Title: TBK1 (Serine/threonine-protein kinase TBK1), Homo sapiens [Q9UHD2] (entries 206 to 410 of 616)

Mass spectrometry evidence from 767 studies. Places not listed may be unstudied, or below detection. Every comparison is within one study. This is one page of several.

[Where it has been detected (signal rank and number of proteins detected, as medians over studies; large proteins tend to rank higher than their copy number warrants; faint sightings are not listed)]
- iPSC-derived neuronal cells | #3100 of 7600 (1 study)
- lung | #2900 of 6700 (4 studies, 2300 to 3200)
- temporal cortex | #2400 of 4800 (2 studies, 2400 to 2500)
- iPSC-derived myoblasts | #2700 of 5700 (1 study)
- MCF10A cells | #3000 of 7200 (5 studies, 2900 to 3900)
- RPTEC/TERT1 cells | #2200 of 4000 (1 study)
- BT40 cells | #2400 of 4600 (1 study)
- SW1463 cells | #3300 of 8600 (1 study)
- iPSC-derived midbrain progenitor cells | #2900 of 6700 (1 study)
- SH-SY5Y cells | #3100 of 7500 (11 studies, middle half 2700 to 3800)
- SIG-M5 cells | #2700 of 5800 (1 study)
- MOLM-13 cells | #3100 of 7600 (2 studies, 3000 to 3200)
- white matter | #2600 of 5200 (2 studies, 2500 to 2700)
- HaCaT cells | #3300 of 8400 (3 studies, 2200 to 3500)
- monocytes | #1900 of 2800 (1 study)
- glioblastoma cells | #3000 of 7200 (3 studies, 1800 to 4000)
- frontal cortex | #2200 of 3700 (1 study)
- BT-474 cells | #2700 of 5800 (4 studies, 2200 to 3700)
- placental villi | #2000 of 3200 (1 study)
- monocytes (Homo sapiens with Zika virus) | #1900 of 2800 (1 study)
- OCI-AML3 cells | #2600 of 5200 (2 studies, 2200 to 2900)
- hTERT RPE-1 cells | #3100 of 7100 (3 studies, 2600 to 3200)
- KGN cells | #2400 of 4600 (2 studies, 1900 to 3000)
- cholangiocytes | #3100 of 7500 (1 study)
- H226 cells | #2000 of 3100 (1 study)
- H441 cells | #3200 of 7700 (2 studies, 3100 to 3200)
- mature monocyte-derived dendritic cells | #2200 of 3800 (1 study)
- monocyte-derived macrophages | #2600 of 5000 (6 studies, 1400 to 2900)
- AML blasts | #2800 of 5800 (2 studies, 2300 to 3300)
- glioma stem cells | #3100 of 7000 (3 studies, 2100 to 3600)
- THP-1 cells | #2700 of 5500 (14 studies, middle half 2300 to 3100)
- A375 cells | #2900 of 6100 (11 studies, middle half 2500 to 3500)
- Flp-In T-REx 293 cells | #3300 of 8300 (1 study)
- perirhinal cortex | #2600 of 4900 (1 study)
- adrenal gland | #3100 of 6900 (2 studies, 2800 to 3300)
- low-density neutrophils | #2100 of 3200 (1 study)
- 22Rv1 cells | #2900 of 6300 (2 studies, 2700 to 3100)
- SNU-387 cells | #2900 of 6300 (2 studies, 2300 to 3600)
- Hep3B2.1-7 cells | #3000 of 6600 (1 study)
- peripheral blood AML blasts | #2800 of 5500 (1 study)
- KMS-34 cells | #2500 of 4700 (1 study)
- HPNE cells | #2600 of 4900 (1 study)
- embryonic stem cells | #3300 of 8100 (4 studies, 3200 to 4200)
- Flp-In 293 cells | #3200 of 7700 (1 study)
- SD-1 cells | #2800 of 5700 (1 study)
- SeAx cells | #2200 of 3500 (1 study)
- low-grade serous ovarian cancer cells | #2200 of 3400 (1 study)
- A549 cells (Homo sapiens with Influenza B virus) | #2700 of 5300 (1 study)
- UPMM2 cells | #2000 of 3000 (1 study)
- T47D cells | #2800 of 5700 (4 studies, 2100 to 3900)
- A549-ACE2 cells (Homo sapiens with Severe acute respiratory syndrome coronavirus 2) | #2800 of 5700 (3 studies, 1600 to 3400)
- cardiac endothelial cells | #3400 of 8400 (1 study)
- A549-ACE2 cells | #2800 of 5700 (3 studies, 1700 to 3300)
- breast tumor | #2600 of 4900 (3 studies, 1400 to 3300)
- D283 Med cells | #3700 of 9600 (1 study)
- head and neck squamous cell carcinoma tumor | #3600 of 9200 (1 study)
- adipose tissue mast cells | #2000 of 3000 (1 study)
- endothelial colony forming cells | #3400 of 8300 (1 study)
- AML cells | #2900 of 5800 (4 studies, 1800 to 4200)
- SNU-423 cells | #3100 of 6600 (1 study)
- K562 cells | #3100 of 6900 (17 studies, middle half 2100 to 3400)
- VCaP cells | #3200 of 7100 (1 study)
- brain microvascular endothelial cells | #2600 of 4900 (5 studies, 2300 to 2800)
- cardiac organoids | #3100 of 6600 (1 study)
- SW1990 cells | #3200 of 7000 (1 study)
- colorectal cancer organoids | #3000 of 6300 (2 studies, 2400 to 3600)
- brainstem | #2400 of 4000 (1 study)
- MDA-MB-231 cells | #2900 of 5800 (20 studies, middle half 2500 to 3200)
- ME-1 cells | #2900 of 5800 (1 study)
- luminal progenitor cells | #2900 of 5800 (1 study)
- tonsil | #2700 of 5000 (1 study)
- liver sinusoidal endothelial cells | #3200 of 6800 (1 study)
- SK-OV-3 cells | #2700 of 4800 (1 study)
- induced neurons | #3300 of 7600 (3 studies, 2500 to 4100)
- induced regulatory T cells | #2300 of 3500 (1 study)
- SCC13 cells | #2500 of 4400 (1 study)
- dermal fibroblasts | #2900 of 5800 (6 studies, 2500 to 3900)
- activated CD4+ T cells | #2300 of 3400 (1 study)
- liver metastasis | #3200 of 7000 (1 study)
- tumor pericytes | #2900 of 5600 (1 study)
- aortic endothelial cells | #3000 of 6100 (2 studies, 2300 to 3800)
- macrophages | #2400 of 3900 (1 study)
- iPSC-derived neural cells | #3500 of 8300 (1 study)
- KCNR cells | #3600 of 8700 (1 study)
- MIA PaCa-2 cells | #3000 of 6100 (7 studies, 2000 to 3800)
- right atrial appendage | #2400 of 3900 (1 study)
- stem cell-derived cerebral organoids | #2900 of 5600 (1 study)
- PL-21 cells | #3000 of 5700 (1 study)
- H4 cells | #2800 of 5100 (1 study)
- UM-UC-3 cells | #2500 of 4100 (2 studies, 2100 to 2900)
- MRC-5 cells | #3000 of 5900 (1 study)
- Huh7 cells | #3400 of 7500 (8 studies, middle half 2900 to 3900)
- blood | #2300 of 3400 (1 study)
- PLB-985 cells | #3000 of 5900 (1 study)
- U1 cells (Homo sapiens with Human immunodeficiency virus 1) | #3200 of 6400 (1 study)
- leukemic stem/progenitor cells | #3500 of 7800 (1 study)
- iPSC-derived dopaminergic neurons | #3700 of 8800 (1 study)
- prostate cancer organoids | #3300 of 7100 (1 study)
- SiHa cells (Homo sapiens with Human papillomavirus type 16) | #2500 of 3900 (1 study)
- intracellular in epithelial cells (Pseudomonas aeruginosa with Homo sapiens) | #2600 of 4200 (1 study)
- lung endothelial cells | #3600 of 8500 (1 study)
- A2780 cells | #3400 of 7600 (2 studies, 3300 to 3600)
- OCI-AML2 cells | #2900 of 5200 (2 studies, 2600 to 3200)
- Mono-Mac-6 cells | #3100 of 6000 (1 study)
- fibroblasts | #3300 of 7000 (4 studies, 2500 to 4900)
- myoblasts (Homo sapiens with Zika virus) | #2300 of 3300 (1 study)
- lentoid bodies | #3700 of 8700 (1 study)
- Ewing sarcoma xenograft tumors (Homo sapiens with Mus musculus) | #3000 of 5600 (1 study)
- kidney endothelial cells | #3700 of 8500 (1 study)
- DU145 cells | #3100 of 6200 (2 studies)
- mobilized peripheral blood CD34+ cells | #3600 of 8300 (1 study)
- RPMI-8226 cells | #3100 of 6200 (2 studies, 2900 to 3400)
- monocyte-derived mature dendritic cells (Homo sapiens with Human alphaherpesvirus 1) | #2500 of 3900 (1 study)
- HEK293 cells | #3400 of 7100 (26 studies, middle half 2800 to 4100)
- MM.1S cells | #3200 of 6400 (6 studies, 1500 to 3600)
- intestinal epithelial cell monolayers | #3000 of 5500 (1 study)
- substantia nigra | #2800 of 5000 (2 studies, 2600 to 3100)
- NT2-D1 cells | #2800 of 4800 (1 study)
- entorhinal cortex | #2800 of 4800 (1 study)
- MRC-5 cells (Homo sapiens with Simian adenovirus Y25 with Severe acute respiratory syndrome coronavirus 2) | #3100 of 5900 (1 study)
- HEK293T cells | #3300 of 6700 (24 studies, middle half 3000 to 3600)
- peripheral blood leukemia cells | #3000 of 5600 (3 studies, 3000 to 3100)
- THP-1 cells (Homo sapiens with Semliki Forest virus) | #2800 of 4900 (1 study)
- U937 cells | #3200 of 6100 (4 studies, 2800 to 3300)
- melanoma | #3500 of 7400 (2 studies, 3000 to 4000)
- A673 cells | #3100 of 5900 (2 studies, 2500 to 3700)
- DLD-1 cells | #3600 of 7800 (4 studies, 2600 to 4300)
- myoblasts | #2400 of 3400 (1 study)
- hepatic stellate cells | #3200 of 6400 (1 study)
- SK-N-SH cells (Homo sapiens with Severe acute respiratory syndrome coronavirus 2) | #2800 of 4600 (1 study)
- MDA-MB-231-LM2 cells | #3000 of 5600 (1 study)
- brain endothelial cells | #3700 of 8500 (1 study)
- Kasumi-1 cells | #2700 of 4500 (3 studies, 2200 to 2900)
- CD4+ T cells | #3600 of 7700 (2 studies, 1900 to 5200)
- SU.86.86 cells | #3600 of 7900 (1 study)
- KM12 cells | #3000 of 5500 (2 studies, 2600 to 3400)
- LOUCY cells | #2500 of 3600 (1 study)
- 451Lu cells | #2600 of 4000 (1 study)
- blood outgrowth endothelial cells | #3700 of 8300 (1 study)
- liver endothelial cells | #3800 of 8400 (1 study)
- NCI-H2030 cells | #3100 of 5600 (2 studies, 3000 to 3100)
- T-REx-293 cells | #3500 of 7100 (2 studies, 2900 to 4000)
- skin | #2900 of 5000 (4 studies, 1700 to 3200)
- KM12SM cells | #3400 of 6700 (1 study)
- temporal lobe | #2500 of 3800 (1 study)
- brain | #3100 of 5700 (2 studies, 2700 to 3500)
- MV4-11 cells | #3500 of 7000 (4 studies, 3000 to 3600)
- pancreatic islets | #3100 of 5800 (2 studies, 2400 to 3900)
- colon cancer cells | #3200 of 6100 (1 study)
- Capan-2 cells | #2900 of 4900 (1 study)
- Calu-3 cells | #3600 of 7400 (2 studies, 3200 to 4000)
- cerebral organoids | #3600 of 7500 (3 studies, 2800 to 4400)
- PANC-1 cells | #3500 of 7200 (4 studies, 1700 to 3800)
- pericytes | #3400 of 6500 (1 study)
- EA.hy926 cells | #3700 of 7900 (2 studies, 3300 to 4100)
- HFFF-TERT fibroblasts | #3500 of 6900 (2 studies, 3400 to 3500)
- OCI-AML5 cells | #3200 of 5900 (1 study)
- LNCaP cells | #3300 of 6100 (6 studies, 370 to 4200)
- Jurkat cells | #3600 of 7100 (10 studies, middle half 2600 to 3900)
- trophoblast stem cells | #3000 of 5200 (2 studies, 2200 to 3900)
- monocyte-derived mature dendritic cells (Homo sapiens with Human alphaherpesvirus 2) | #2600 of 3900 (1 study)
- DKFZ-BT66 cells | #3200 of 5700 (1 study)
- SK-N-BE(2) cells | #3400 of 6600 (2 studies, 3100 to 3700)
- HFFF-TERT fibroblasts (Homo sapiens with Vaccinia virus) | #3500 of 6900 (2 studies, 3400 to 3700)
- articular chondrocytes | #3600 of 7200 (1 study)
- skin organoid epidermis | #3600 of 7100 (1 study)
- HEK293 Flp-In cells | #3900 of 8400 (1 study)
- OV81.2 cells | #3600 of 7200 (1 study)
- pancreatic stroma | #3100 of 5300 (1 study)
- SW480 cells | #3700 of 7400 (6 studies, 2600 to 4700)
- lung tumor | #3200 of 5700 (4 studies, 2300 to 4100)
- ERα-CALUX cells | #2900 of 4700 (1 study)
- iPSC-derived astrocytes | #3600 of 6900 (3 studies, 3300 to 4100)
- colon mucosa | #3000 of 4900 (1 study)
- MM6 cells | #3300 of 5900 (1 study)
- HFFF-TERT fibroblasts (Homo sapiens with human cytomegalovirus) | #3700 of 7300 (1 study)
- exocrine pancreas parenchyma | #3300 of 5900 (1 study)
- A549-ACE2 cells (Homo sapiens with Severe acute respiratory syndrome-related coronavirus) | #3300 of 5700 (1 study)
- NCI-H1975 cells | #3900 of 7900 (1 study)
- EOL-1 cells | #3300 of 5900 (1 study)
- differentiated neural progenitor cells | #3300 of 5900 (1 study)
- OKF6/TERT1 cells | #2800 of 4100 (1 study)
- esophagus | #3300 of 5900 (2 studies, 3200 to 3500)
- Huh7 cells (Homo sapiens with Severe acute respiratory syndrome coronavirus 2) | #3800 of 7600 (1 study)
- BLM cells | #3800 of 7700 (1 study)
- liver | #3000 of 4900 (7 studies, 1400 to 3700)
- 293T cells (Homo sapiens with Severe acute respiratory syndrome coronavirus 2) | #3800 of 7600 (1 study)
- coronary artery endothelial cells | #3000 of 4800 (1 study)
- SK-MEL-239 cells | #3000 of 4700 (1 study)
- MAST109 cells | #4100 of 8700 (1 study)
- lung adenocarcinoma cells | #3700 of 7100 (2 studies, 3600 to 3800)
- SUM159PT cells | #3300 of 5600 (5 studies, 2200 to 4000)
- keratinocytes | #3100 of 4900 (1 study)
- 293T cells | #3800 of 7600 (1 study)
- KM12C cells | #3600 of 6800 (1 study)
- umbilical vein endothelial cells | #3400 of 5900 (3 studies, 2600 to 3500)
- anterior lens capsule | #3300 of 5500 (1 study)
- pancreatic cancer cells | #3700 of 7000 (2 studies, 3600 to 3900)
- SCaBER cells | #3300 of 5400 (1 study)
- SW620 cells | #3700 of 6800 (3 studies, 3500 to 4000)
- HepG2 cells | #4000 of 7700 (13 studies, middle half 3000 to 4400)
- bronchoalveolar lavage fluid | #3100 of 4600 (1 study)
- induced pluripotent stem cells | #4000 of 7800 (11 studies, middle half 3600 to 4700)
- prostate cancer cells | #4500 of 9600 (1 study)
- blastocyst | #3500 of 5800 (1 study)